## Baiap3 (BAI1-associated protein 3), Rattus norvegicus [F1LVS1]

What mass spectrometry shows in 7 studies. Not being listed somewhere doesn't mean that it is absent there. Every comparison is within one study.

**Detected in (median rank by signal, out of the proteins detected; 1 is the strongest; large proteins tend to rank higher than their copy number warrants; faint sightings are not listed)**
* medial amygdala — no. 1300 of 4500 (1 study)
* INS-1E cells — no. 3000 of 10000 (1 study)
* neurointermediate lobe of pituitary — no. 3000 of 7000 (1 study)
* spinal cord — no. 3600 of 7100 (1 study)
* nucleus accumbens — no. 3400 of 5900 (2 studies, 1700 to 5000)

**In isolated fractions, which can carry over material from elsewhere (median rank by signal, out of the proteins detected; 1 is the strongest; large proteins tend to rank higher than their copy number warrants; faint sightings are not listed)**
* brain, synaptic vesicles — no. 810 of 3200 (1 study)
* INS-1E cells, nucleus — no. 1600 of 9300 (1 study)
* INS-1E cells, membranes — no. 2400 of 9300 (1 study)

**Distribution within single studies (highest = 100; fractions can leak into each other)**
* fractions of INS-1E cells: nucleus 100, membranes 44, whole 33, cytoplasm 22

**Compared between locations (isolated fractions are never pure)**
* cytoplasm vs total lysate, in Rattus norvegicus INS-1E cells: 1.9× lower (n=3)
* nucleus vs total lysate, in Rattus norvegicus INS-1E cells: 2.7× higher (n=3)